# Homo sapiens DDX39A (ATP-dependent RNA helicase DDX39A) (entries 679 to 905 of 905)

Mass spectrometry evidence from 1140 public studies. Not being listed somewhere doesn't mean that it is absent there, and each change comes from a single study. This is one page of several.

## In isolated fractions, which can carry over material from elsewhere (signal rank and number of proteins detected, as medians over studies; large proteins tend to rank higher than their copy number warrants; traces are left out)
  Jurkat cells, nucleus; no. 310 of 1900 (1 study)
  A549 cells, nucleus; no. 290 of 1500 (1 study)
  MDA-MB-231 cells, nucleus; no. 500 of 4600 (1 study)
  RPE1 cells, chromatin; no. 520 of 4600 (1 study)
  TOM-1 cells, cell surface; no. 380 of 2300 (1 study)
  prostate cancer cells, culture medium; no. 240 of 830 (1 study)
  virions (Zaire ebolavirus with Homo sapiens); no. 480 of 3300 (1 study)
  BEAS-2B cells, nucleus; no. 500 of 3600 (1 study)
  primary NK cells, extracellular vesicles; no. 360 of 1700 (1 study)
  SUP-B15 cells, cell surface; no. 420 of 2300 (1 study)
  16HBE14o- cells, microvesicles; no. 560 of 3800 (1 study)
  pancreatic cancer cell lines, cell surface; no. 560 of 3600 (1 study)
  HCT116 cells, nucleus; no. 650 of 3500 (3 studies, 580 to 780)
  U2OS cells, microtubule-enriched residue; no. 610 of 2800 (1 study)
  HAP1 cells, nucleus; no. 630 of 2400 (1 study)
  HEK293 cells, Sarkosyl-soluble fraction; no. 750 of 3300 (1 study)
  MDA-MB-231 cells, extracellular vesicles; no. 600 of 2000 (1 study)
  fibroblasts, nucleus (Homo sapiens with Murine respirovirus); no. 1100 of 6600 (1 study)
  fibroblasts, nucleus; no. 1100 of 6600 (1 study)
  rhabdomyosarcoma cells, membranes; no. 930 of 4500 (1 study)
  PC-3 cells, membranes; no. 950 of 4600 (1 study)
  HEK293 cells, polysome fractions 9-10; no. 760 of 2900 (1 study)
  SHEP21N cells, membranes; no. 840 of 3200 (1 study)
  iPSC-derived cortical neurons, insoluble fraction; no. 860 of 3200 (1 study)
  HEK293 cells, cytosol; no. 940 of 3500 (1 study)
  IMR-90 cells, insoluble fraction; no. 1500 of 7300 (1 study)
  Huh7 cells, nucleus; no. 1200 of 4200 (1 study)
  MDA-MB-231 cells, membranes; no. 1200 of 4300 (1 study)
  neuroblastoma xenograft, plasma membrane; no. 1200 of 4300 (1 study)
  HEK293F cells, cytoplasm; no. 1400 of 5700 (1 study)
  K562 cells, NP-40-soluble fraction; no. 1400 of 5400 (1 study)
  16HBE14o- cells, microvesicles (Homo sapiens with Mycobacteroides abscessus); no. 1300 of 4500 (1 study)
  A549 cells, early endosomes (Homo sapiens with Influenza A virus); no. 1700 of 7400 (1 study)
  engineered vascular tissue, ECM-enriched extract (guanidine); no. 1800 of 7800 (1 study)
  A549 cells, late endosomes (Homo sapiens with Influenza A virus); no. 2000 of 7200 (1 study)

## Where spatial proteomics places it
  nucleus; U2OS cells, NCI-H1568 cells, NCI-H1975 cells, NCI-H2009 cells, NCI-H727 cells, Flp-In 293 cells, liver, HEK293 cells, SGBS adipocytes, SGBS preadipocytes, THP-1 cells, HCT116 cells, CFBE41o- cells

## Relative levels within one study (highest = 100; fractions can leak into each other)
  MDA-MB-157 cells 100, BT-20 cells 62, HCC1143 cells 62, T47D cells 59, down to CAL-51 cells 45
  HCC2157 cells 100, HCC1599 cells 90, MDA-MB-453 cells 79, MDA-MB-468 cells 74, down to SUM185PE cells 53
  liver sinusoidal endothelial cells 100, Kupffer cells 82, hepatic stellate cells 13
  embryoid bodies 100, induced pluripotent stem cells 79, foreskin fibroblasts 46
  RS4;11 cells cell surface 100, BEL-1 cells cell surface 96, KOPN-8 cells cell surface 86, REH cells cell surface 74, down to SUP-B15 cells cell surface 33
  U-937 cells 100, OCI-AML5 cells 99, HEL92.1.7 cells 87, KG-1a cells 82, down to MM1 cells 32
  A375 cells 100, SK-MEL-1 cells 81, RPMI-7951 cells 72, G-361 cells 56, down to SH-4 cells 46
  2102Ep cells 100, embryonic stem cells 79, foreskin fibroblasts 20
  PNT2 cells membranes 100, SK-BR-3 cells membranes 58, Caco-2 cells membranes 10
  Jurkat cells 100, SK-N-AS cells 64, CAL-33 cells 56, HEK293T cells 48
  stromal vascular fraction 100
  Hep3B cells 100, PLC/PRF/5 cells 98, PH5CH hepatocytes 92, HLF cells 81, down to SNU-387 cells 30
  Panc 10.05 cells 100, SW1990 cells 23, AsPC-1 cells 19, HPAC cells 19, down to PANC-1 cells 14
  Hep3B cells 100, PLC/PRF/5 cells 98, PH5CH cells 92, HLF cells 81, down to SNU-387 cells 30
  GIN8 cells 100, GIN31 cells 86, GIN28 cells 59, astrocytes 34
  fractions of neural stem cells: nucleus 100, whole 52, cytosol 43
  fractions of HEK293T cells: whole 100, microsomes 68, REEP5-positive ER membrane vesicles 28
  fractions of MDA-MB-231 cells: small extracellular vesicles 100, blebbisomes 52, large extracellular vesicles 45, motile vesicles 44

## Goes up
  auranofin vs untreated control, in human A375 melanoma cells: 1.5x (n=3)
  PRDX6 knockdown vs control siRNA, in human A549 lung carcinoma cells: 1.5x (n=3)
  adrenocortical tumour vs normal adrenal tissue, in adrenal gland tissue from children: 1.8x (n=32)
  nsp15 K290A EndoU mutant vs wild-type SARS-CoV-2 (72 h), in human stem cell-derived lung alveolar type II epithelial cells: 1.9x (n=3)
  50 µM morphine (24 h) vs untreated, in extracellular vesicles released by primary human brain microvascular endothelial cells grown in culture: 2x (n=3)
  3D culture vs 2D culture, in human C3A hepatocellular carcinoma cells: 1.5x (n=3)
  SARS-CoV-2 infection (24 h) vs mock, in human Calu-3 cells: 1.3x (n=3)
  colon tumour vs non-tumour mucosa, in extracellular vesicles isolated from the interstitium of human colon tissue: 5.2x (n=10)
  primary colorectal carcinoma vs normal adjacent mucosa, in colon tissue of patients with metastatic colorectal cancer: 2.3x (n=4)
  colorectal cancer tumor vs adjacent normal tissue, in colon tissue from colorectal cancer patients: 2x (n=45)
  colorectal adenocarcinoma vs matched benign colonic mucosa, in colorectal adenocarcinoma tissue of colorectal cancer patients vs colonic mucosa of colorectal cancer patients: 1.7x (n=15)
  cortical organoids (BrainPhys medium) vs undifferentiated iPSCs, in 10-week cortical organoids differentiated from human induced pluripotent stem cells vs human induced pluripotent stem cells (UCLiOO017-A-1 line): 6.2x (n=3)
  toxic epidermal necrolysis vs healthy skin, in pan-cytokeratin-positive keratinocytes laser-microdissected from FFPE skin biopsies of people: 1.9x (n=5)
  active eosinophilic esophagitis vs controls without active disease, in esophageal biopsies from people: 2x (n=15)
  invasive carcinoma vs FOXJ1-negative epithelium, in laser-microdissected epithelial cells from human fallopian tube lesions and high-grade serous carcinoma: 2.8x (n=6)
  HSV-1 infection 48 h vs 0 h, in human gingival fibroblasts cultured in vitro: 1.5x (n=3)
  TGFB1 (10 ng/mL, 48 h) vs untreated, in human HCCLM3 hepatocellular carcinoma cells: 1.6x (n=3)
  AAV5 triple transfection (72 h) vs mock transfection, in human FreeStyle 293-F (HEK293) suspension cells: 1.6x (n=3)
  MRPS27 knockout vs wild type, in human HEK293 cells: 1.5x (n=4)
  MRPS31 knockout vs wild type, in human HEK293 cells: 2.1x (n=4)
  MG132 vs DMSO in cysteine-free medium, in human HEK293T cells: 1.9x (n=4)
  HCMV infection (48 h) vs mock, in wild-type cells, in human HFF-1 foreskin fibroblasts: 1.8x (n=4)
  HCMV infection (72 h) vs mock, in wild-type cells, in human HFF-1 foreskin fibroblasts: 1.7x (n=4)
  HCMV infection (48 h) vs mock, in ZAP knockout cells, in human HFF-1 foreskin fibroblasts: 1.6x (n=4)
  HCMV infection (72 h) vs mock, in ZAP knockout cells, in human HFF-1 foreskin fibroblasts: 1.8x (n=4)
  FAM134A/B/C, TEX264 and CCPG1 quintuple knockout vs wild type, in day-12 induced neurons derived from human H9 embryonic stem cells: 1.5x (n=3)
  CCPG1 loss added to FAM134A/B/C and TEX264 quadruple knockout (quintuple vs quadruple knockout), in day-12 induced neurons derived from human H9 embryonic stem cells: 1.3x (n=3)
  iPSC 201B7 vs parental dermal fibroblasts, in human induced pluripotent stem cells 201B7 vs human dermal fibroblasts HDF1388 in culture: 2.6x (n=3)
  lesional vs non-lesional skin of psoriasis patients, in laser-microdissected inner epidermis (excluding stratum corneum) of human skin biopsies: 1.5x (n=8)
  lesional psoriasis skin vs healthy control skin, in laser-microdissected inner epidermis (excluding stratum corneum) of human skin biopsies: 1.8x (n=8)
  day 5 vs day 0 of doxycycline-induced NGN3 differentiation, in human NGN3-inducible iPSC-derived neurons (NGN3m line) differentiated in culture: 1.8x (n=3)
  day 7 of differentiation vs day 0 iPSCs, in human Ff-I01 iPSCs differentiated into hepatocyte-like cells in 2D culture: 1.3x (n=3)
  chronic BRAF-inhibitor resistant vs parental, both DMSO-treated, in human K029A melanoma cells: 1.4x (n=3)
  polyomavirus BK nephropathy vs stable graft function control, in formalin-fixed paraffin-embedded kidney transplant biopsies from patients: 4.5x (n=5, technical repeats)
  diabetic kidney disease vs non-diseased kidney, in formalin-fixed paraffin-embedded kidney explant tissue from humans: 1.6x (n=5)
  hepatocellular carcinoma tumor vs adjacent non-tumor tissue, in liver tissue from patients with hepatocellular carcinoma: 6.4x (n=124)
  liver metastasis vs normal adjacent colon mucosa, in liver tissue of patients with metastatic colorectal cancer vs colon tissue of patients with metastatic colorectal cancer: 2.4x (n=4)
  lymphocyte-rich hepatocellular carcinoma vs adjacent normal tissue, in formalin-fixed paraffin-embedded liver tissue from patients with hepatocellular carcinoma: 7x (n=13)
  hepatocellular carcinoma tumor vs adjacent non-tumorous liver, in immune cell-depleted cell pellets (tumor, hepatocyte and stromal cells) from liver tissue of patients with hepatocellular carcinoma: 2.8x (n=29)
  large cell neuroendocrine carcinoma vs adenocarcinoma, in early-stage non-small cell lung cancer tumours: 1.6x (n=10)
  co-culture with neural progenitor cells vs spheroids alone, in human MCF-7 breast cancer cells FACS-sorted from 3D spheroids: 1.5x (n=4)
  48 h after enzymatic dissociation vs undissociated monolayer, in human induced pluripotent stem cell-derived retinal pigment epithelium monolayers: 1.6x (n=3)
  2 days after wounding vs 1 day after wounding, in full-thickness skin biopsies from leg wounds of healthy older adults: 1.3x (n=14)
  7 days after wounding vs 1 day after wounding, in full-thickness skin biopsies from leg wounds of healthy older adults: 1.4x (n=14)
  synovial sarcoma vs undifferentiated pleomorphic sarcoma, in formalin-fixed paraffin-embedded soft tissue sarcoma tumours from patients: 1.7x (n=8)
  periprosthetic joint infection vs non-infectious arthroplasty failure, in sonicate fluid from arthroplasty components removed at revision surgery from people: 2.9x (n=24)
  Pladienolide B (1.5 nM, 48 h) vs untreated, in human SW620 colorectal adenocarcinoma cells: 1.4x (n=3)
  CPSF6 knockdown vs non-silencing control, both at 37 °C, in human U-2 OS osteosarcoma cells: 1.6x (n=4)
  CPSF6 knockdown vs non-silencing control, both at 32 °C, in human U-2 OS osteosarcoma cells: 1.8x (n=4)
  CPSF6 knockdown vs non-silencing control, both at 39 °C, in human U-2 OS osteosarcoma cells: 1.7x (n=4)
  32 °C vs 37 °C in CPSF6 knockdown cells, in human U-2 OS osteosarcoma cells: 1.5x (n=4)

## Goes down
  bleomycin (60 ug/mL, 72 h) vs DMSO control, in human A549 lung adenocarcinoma cells: 1.7x (n=5)
  term vs second trimester gestation, in extracellular vesicles isolated from human amniotic fluid: 2.1x (n=6)
  3D bioreactor vs 2D plate culture, exomeres, in conditioned medium of human DiFi colorectal cancer cells: quantified only in Exomere 2D (n=3)
  3D bioreactor vs 2D plate culture, supermeres, in conditioned medium of human DiFi colorectal cancer cells: quantified only in Supermere 2D (n=3)
  chronic heat stress 39 °C for 4 days vs 37 °C, wild type, in human HEK293T cells: 1.6x (n=3)
  chronic heat stress 39 °C for 4 days vs 37 °C, Hsp90α knockout, in human HEK293T cells: 1.6x (n=3)
  LYSET knockout vs wild type, in lysosomes purified from human HEK293T cells: 1.9x (n=3)
  day 12 of hepatogenic differentiation vs day 0 undifferentiated, in human induced pluripotent stem cells undergoing hepatogenic differentiation: 4.3x (n=4)
  day 12 of HC3X differentiation vs day 0 undifferentiated, in human induced pluripotent stem cells undergoing hepatogenic differentiation: 5.3x (n=4)
  day 20 of HC3X differentiation vs day 0 undifferentiated, in human induced pluripotent stem cells undergoing hepatogenic differentiation: 3.6x (n=4)
  PHD2 and GSTP1 double knockout vs control, in human HT29 colorectal cancer cells: 1.6x (n=3)
  ionizing radiation-induced senescence vs proliferating cells, in human hTERT RPE-1 retinal pigment epithelial cells: 7.6x (n=4)
  day 7 vs day 0 of differentiation, in human imBMEP-A immortalized bone marrow erythroid progenitor cells: 2.5x (n=8)
  replicative senescent vs proliferative, in NP-40-insoluble fraction of human IMR90 lung fibroblasts: 1.9x (n=4)
  replicative senescent vs proliferative, both ATP-supplemented, in NP-40-insoluble fraction of human IMR90 lung fibroblasts: 1.8x (n=4)
  replicative senescent vs proliferative, in NP-40-soluble fraction of human IMR90 lung fibroblasts: 2x (n=4)
  replicative senescent vs proliferative, both ATP-supplemented, in NP-40-soluble fraction of human IMR90 lung fibroblasts: 1.9x (n=4)
  replicative senescent vs proliferative, in total lysate of human IMR90 lung fibroblasts: 1.9x (n=4)
  serum starvation (0.01% FBS, 1 day) vs complete medium, in proliferative early-passage human IMR90 lung fibroblasts: 2.1x (n=3)
  replicative senescence vs proliferative cells, in human IMR90 lung fibroblasts: 1.5x (n=4)
  induced hepatocytes vs iPSCs, both control, in induced hepatocytes differentiated from human iPSCs in culture vs human induced pluripotent stem cells: 3.2x (n=5)
  Ngn2-induced neurons (18 days) vs hiPSCs, in human hiPSC-derived Ngn2-induced neurons vs human hiPSCs: 1.6x (n=2)
  day 4 vs day 0 of neuronal differentiation, in H9 human embryonic stem cells differentiating into induced neurons by NGN2 induction: 1.5x (n=2)
  day 6 vs day 0 of neuronal differentiation, in H9 human embryonic stem cells differentiating into induced neurons by NGN2 induction: 1.6x (n=2)
  day 8 vs day 0 of neuronal differentiation, in H9 human embryonic stem cells differentiating into induced neurons by NGN2 induction: 1.7x (n=2)
  day 10 vs day 0 of neuronal differentiation, in H9 human embryonic stem cells differentiating into induced neurons by NGN2 induction: 1.6x (n=2)
  day 12 vs day 0 of neuronal differentiation, in H9 human embryonic stem cells differentiating into induced neurons by NGN2 induction: 1.5x (n=2)
  9 days of differentiation vs undifferentiated iPSCs, in human iPSC-derived NGN2-induced glial-free excitatory neurons (igNeurons) differentiated from iPSCs: 2.6x (n=3)
  day 40 neurons vs undifferentiated iPSCs, in human iPSC-derived NGN2-induced glial-free excitatory neurons (igNeurons) differentiated from iPSCs: 3.7x (n=3)
  day 60 vs day 5 of maturation, wild type, in human iPSC-derived cardiomyocytes: 3.3x (n=3)
  day 60 vs day 5 of maturation, cTnC D65A mutant, in human iPSC-derived cardiomyocytes: 2.8x (n=3)
  day 17 of differentiation vs day 0, in human induced pluripotent stem cells differentiated into keratinocytes in culture: 1.8x (n=5)
  day 13 of differentiation vs day 0 iPSCs, in human Ff-I01 iPSCs differentiated into hepatocyte-like cells in 2D culture: 1.3x (n=3)
  apical-out suspension culture vs Matrigel culture, both in differentiation medium for 6 days, in human jejunal enteroids derived from adult stem cells: 3.2x (n=4)
  MYLIP knockdown vs non-targeting control, in lysosomes isolated by Lyso-IP from human K562 CRISPRi cells (total lysosomal extract): 1.3x (n=3)
  ATP6V1E1 knockdown vs non-targeting control, in lysosomes isolated by Lyso-IP from human K562 CRISPRi cells (total lysosomal extract): 2x (n=3)
  differentiation day 3 (72 h) vs proliferating myoblasts (day -1), in immortalized human KM155C25 skeletal muscle satellite cells: 1.5x (n=3)
  differentiation day 4 (96 h) vs proliferating myoblasts (day -1), in immortalized human KM155C25 skeletal muscle satellite cells: 1.6x (n=3)
  10 nM R1881 vs ethanol vehicle, in human LNCaP cells grown in charcoal-stripped serum medium: 1.6x (n=3)
  day 15 of differentiation vs day 0, wild type, in human LUHMES cells differentiated towards neurons in culture: 2.3x (n=3)
  CL1-5 cell line vs CL1-0 cell line, in membrane proteins from human lung adenocarcinoma cell lines: 2x (n=3)
  M2 macrophages vs monocytes, in monocyte-derived myeloid cells from healthy human blood donors vs monocytes from healthy human blood donors: 2.9x (n=3)
  palbociclib (7 days) vs DMSO, in serum-containing medium, in human MDA-MB-231 breast cancer cells: 2x (n=2)
  palbociclib (7 days) vs DMSO, serum-free medium for the last 24 h, in human MDA-MB-231 breast cancer cells: 1.7x (n=3)
  day 10 vs day 1 of differentiation, without IGF1, in primary human myotubes differentiated in culture from skeletal muscle myoblasts in serum-free medium: 1.8x (n=4)
  day 10 vs day 1 of differentiation, with IGF1, in primary human myotubes differentiated in culture from skeletal muscle myoblasts in serum-free medium: 1.9x (n=4)
  day 21 neural stem cells vs day 0 iPSCs, in 3D neural stem cell spheroids derived from human SBAD2 iPSCs by neural induction vs human SBAD2 induced pluripotent stem cells: 1.8x (n=5)
  wheldone (1 µM, 24 h) vs DMSO, in human OV231 ovarian cancer cells: 1.7x (n=3)
  day 3 vs day 0 of neuronal induction, 2D culture, in human ReNcell neural stem cells differentiated into neurons: 1.7x (n=2)
  day 8 vs day 0 of neuronal induction, 2D culture, in human ReNcell neural stem cells differentiated into neurons: 2.7x (n=2)
  day 18 vs day 0 of neuronal induction, 2D culture, in human ReNcell neural stem cells differentiated into neurons: 2.3x (n=2)
  day 3 vs day 0 of neuronal induction, 3D culture, in human ReNcell neural stem cells differentiated into neurons: 1.7x (n=2); this study has 2 more such comparisons
  palbociclib 6 days vs 2 days, in human RPE1 cells arrested in G1 with palbociclib: 2.2x (n=3)
  differentiated vs undifferentiated, wild type, in human SH-SY5Y neuroblastoma cells: 2.7x (n=3)
  differentiation for 10 days vs undifferentiated, wild type, in human SH-SY5Y neuroblastoma cells: 2.6x (n=3)
  MZ1-resistant vs parental, in human SUM159 breast cancer cells: 1.7x (n=4)
  Sertoli cell only syndrome vs obstructive azoospermia with normal spermatogenesis, in formalin-fixed paraffin-embedded testis biopsies from men with azoospermia: 1.8x (n=9)
  TNF plus cycloheximide (4 h) vs before treatment, in culture supernatant of human THP-1 cells: 2.2x (n=4)
  TNF plus cycloheximide (24 h) vs before treatment, in culture supernatant of human THP-1 cells: 3.6x (n=4)
  PMA-differentiated M0 macrophages vs undifferentiated THP-1 monocytes, in PMA-differentiated human THP-1 macrophages vs human THP-1 cells: 2.1x (n=3)
  2% DMSO vs N2B27 medium without DMSO, in human naive pluripotent stem cells differentiated in 2D culture toward trophectoderm: 1.6x
  TA shRNA knockdown vs no knockdown, both with doxycycline for 9 days, in human WaGa Merkel cell carcinoma cells: 1.6x (n=3)
  aging vs control, in human WI-38 fibroblast cells: 5.5x

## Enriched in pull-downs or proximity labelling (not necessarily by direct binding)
  RP11-433J24.5 microprotein pull-down vs FLAG control, in anti-FLAG pull-downs from human cells expressing FLAG-tagged constructs: 2.4x (n=3)
  HNRNPU pull-down vs rabbit IgG control, in neural cells differentiated for 28 days from human induced pluripotent stem cell-derived neuroepithelial stem cells: quantified only in Day 28 HNRNPU IP (n=2)
  SpCas9-Flag pull-down vs negative control pull-down, in anti-FLAG pull-downs from human DU145 cells: 17x (n=3)
  BirA*-GR pull-down vs BirA* alone, both vehicle-treated, in BioID streptavidin pull-downs of BirA*-GR from human Flp-In T-REx 293 cells vs streptavidin pull-downs of BirA* control from human Flp-In T-REx 293 cells: 6x (n=2)
  DDX5 IP vs IgG IP, mock-infected, in anti-DDX5 immunoprecipitates from human HCT116 cells: quantified only in Mock DDX5 (n=2)
  PTBP1 decoy oligonucleotide pull-down vs scrambled oligonucleotide pull-down, in biotinylated RNA oligonucleotide pull-downs from nuclear extract of human HEK293 cells: 2.2x (n=3)
  FLAG-POLR3B wild type pull-down vs empty FLAG vector, both with riluzole, in anti-FLAG pull-downs from human HEK293 cells transfected with FLAG-tagged constructs: 2.4x (n=3)
  FLAG-POLR3B R103H pull-down vs empty FLAG vector, both with riluzole, in anti-FLAG pull-downs from human HEK293 cells transfected with FLAG-tagged constructs: 2.7x (n=3)
  BmTyr with Cu labeling vs untransfected, in human HEK293T cells, nucleus proximity-labeling samples: 3.6x (n=3)
  AIFM1-HA pull-down vs mock, in anti-HA pull-downs from human HEK293T AIFM1 knockout cells: 2x (n=4)
  Flag-p62 pull-down vs empty vector pull-down, in anti-Flag pull-downs from human HEK293T cells: 10x (n=3)
  NS1 T585E-GFP pull-down vs GFP alone, in anti-GFP pull-downs from human Hep3B hepatocellular carcinoma cells: 2.9x (n=4)
  BirA*-OPTN pull-down vs BirA* alone, in streptavidin pull-downs from human hTERT RPE-1 cells after biotin labelling: quantified only in BirA*-OPTN (n=3)
  SOX11 antibody pull-down vs IgG control, in anti-SOX11 or IgG co-immunoprecipitations from formaldehyde-crosslinked human JeKo-1 mantle cell lymphoma cells: 3.2x (n=3)
  ERα-Flag BAR without doxycycline vs with doxycycline (ERα-Flag silenced), in anti-Flag BAR pull-downs from human MCF7-Tet-Off cells with inducible ERα-Flag: 3.8x (n=3)
  ERα BAR vs no-primary-antibody control, in BAR pull-downs from human MCF7 cells: 8.4x (n=3)
  ERα pull-down vs IgG, both dTRIM24-treated, in RIME pull-downs from human MCF-7 cells: quantified only in ER dTRIM24 (n=4)
  EVI1 IP vs IgG IP, in 4x PLASS control cells, in anti-EVI1 immunoprecipitates from nuclear lysates of human MUTZ3 cells vs IgG control immunoprecipitates from nuclear lysates of human MUTZ3 cells: quantified only in EVI1 IP PLASS (n=3)
  anti-BCOR pull-down vs rabbit IgG, DMSO-treated cells, in RIME pull-downs from human OCI-Ly7 lymphoma cells: 7.1x (n=4)
  GFP-VPS4a pull-down vs GFP control pull-down, in anti-GFP pull-downs from human U2OS cells: 3.1x (n=3)

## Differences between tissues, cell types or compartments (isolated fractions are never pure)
  embryonal carcinoma cells vs foreskin fibroblasts, in Homo sapiens: 5.3x higher (n=3)
  blood outgrowth endothelial cells vs umbilical vein endothelial cells, both untreated, in Homo sapiens: 2.1x lower (n=3)
  cancer-associated fibroblasts vs cancer cell lines, in Homo sapiens: 2.1x lower (n=3)
  nucleus vs cytosol, resting cells, in Homo sapiens CD4+ T cells: 5.9x higher (n=3)
  nucleus vs cytoplasm in mock-infected cells, in Homo sapiens cultured cells: 17x higher (n=4)
  exomeres vs extracellular vesicle pellet, 3D culture, in conditioned medium of human DiFi colorectal cancer cells: quantified only in EV pellet 3D (n=3)
  supermeres vs extracellular vesicle pellet, 3D culture, in conditioned medium of human DiFi colorectal cancer cells: quantified only in EV pellet 3D (n=3)
  embryonic stem cells vs foreskin fibroblasts, in Homo sapiens: 4x higher (n=3)
  fibroblasts vs iPSCs, in Homo sapiens: 1.7x lower (n=3)
  foreskin fibroblasts vs H9 embryonic stem cells, in Homo sapiens: 1.5x lower (n=3)
  foreskin fibroblasts vs HS980 embryonic stem cells, in Homo sapiens: 1.5x lower (n=3)
  HCT116 vs HCT15 cells, both with BSA vehicle, in Homo sapiens: 1.6x higher (n=6)
  nuclear fraction vs cytoplasmic fraction, in Homo sapiens HEK293F cells: 5.1x higher (n=4)
  microsomes vs cell lysate, in human HEK293T cells expressing cleavable epitope-tagged REEP5: 1.5x lower (n=3)
  microsomes vs cell lysate, in human HEK293T cells expressing cleavable epitope-tagged SEC61b: 1.5x lower (n=3)
  HepG2 cells vs PH5CH hepatocytes, in Homo sapiens: 2.5x lower (n=3)
  neurites vs somata, wild-type ZNF804A, in Homo sapiens iPSC-derived cortical neurons: 1.9x lower (n=5)
  100,000 g pellet vs 10,000 g pellet, in extracellular vesicles from conditioned medium of human Jurkat cells: 2.6x lower (n=3)
  CD44-negative GLAST-negative oligodendrocyte-like cells vs CD44-positive GLAST-positive astrocyte-like cells, in sorted cells of the IDH1-mutant astrocytoma-derived line LGG275 after growth factor withdrawal: 2.2x higher (n=3)
  low-density vs normal-density neutrophils, both from G-CSF-treated donors, in Homo sapiens: 2x higher (n=6)
  low-density vs normal-density neutrophils, both after surgery, in Homo sapiens: 3.3x higher (n=4)
  MoVes vs small EVs, in extracellular vesicles from human MDA-MB-231 breast cancer cells: 2.1x lower (n=3)
  nucleus vs whole cell input, in human neural stem cells: 1.9x higher (n=4)
  nucleus vs cytosol, in human neural stem cells: 2.2x higher (n=4)
  hSYN1::dTomato+ neurons vs SOX2::EGFP+ progenitors at day 120, in Homo sapiens: 1.3x lower (n=3)
  whole adipose tissue vs stromal vascular fraction, in Homo sapiens: 2.7x lower (n=7)

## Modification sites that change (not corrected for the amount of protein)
  K187 acetylation (O00148): KANSL2 knockout vs wild type, in human JJN3 multiple myeloma cells: 1.3x lower (n=4)
  S183 phosphorylation (O00148): MRTX1257 (24 h) vs DMSO, in human NCI-H358 lung cancer cells: 1.4x higher (n=4)
  S183 phosphorylation (O00148): ARS-1620 (24 h) vs DMSO, in human MIA PaCa-2 pancreatic cancer cells grown in 3D ultra-low adherence culture: 3.8x higher (n=3)
  S183 phosphorylation (O00148): MRTX1257 (24 h) vs DMSO, in human MIA PaCa-2 pancreatic cancer cells: 3.7x higher (n=4)
  S183 phosphorylation (O00148): z-VAD-FMK added to carfilzomib vs carfilzomib alone, in human MM.1S multiple myeloma cells: 3.1x lower (n=3)
  S185 phosphorylation (O00148): 18 nM carfilzomib (24 h) vs DMSO, in human MM.1S multiple myeloma cells: 33x higher (n=3)
  T171 phosphorylation (O00148): cisplatin for 24 h vs untreated, V5-CT45 cells, in human OVCAR5 ovarian cancer cells: 1.9x lower (n=4)
  T171 phosphorylation (O00148): DYRK1A(WT)-SFB overexpression vs parental, in human RPE-1 retinal pigment epithelial cells: 2x lower (n=4)
  T171 phosphorylation (O00148): kinase-dead DYRK1A(K188R)-SFB vs wild-type DYRK1A-SFB overexpression, in human RPE-1 retinal pigment epithelial cells: 2x higher (n=4)
  T171 phosphorylation (O00148): 10 µM ALGERNON (72 h) vs untreated, in human U251 glioblastoma cells: 1.7x higher (n=4)
  T26 phosphorylation (O00148): 30 min anti-IgM stimulation vs unstimulated, both with DMSO solvent, in human BL-2 Burkitt lymphoma cells: 1.5x lower (n=2)
  T26 phosphorylation (O00148): vvDD-IL2 vaccinia virus infection vs mock, in human PANC-1 pancreatic carcinoma cells: 1.4x lower (n=4)
  Y13 phosphorylation (O00148): 30 min anti-IgM stimulation vs unstimulated, both with DMSO solvent, in human BL-2 Burkitt lymphoma cells: 2x higher (n=2)